## Daphnia magna APZ42_012929 (Vesicle-associated membrane protein 8)

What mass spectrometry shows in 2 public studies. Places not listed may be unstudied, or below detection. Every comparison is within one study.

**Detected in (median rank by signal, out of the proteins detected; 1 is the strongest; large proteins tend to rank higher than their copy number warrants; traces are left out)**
whole organism: rank 910 of 2300 (1 study)
gut: rank 1900 of 5000 (1 study)
whole body: rank 2100 of 4400 (1 study)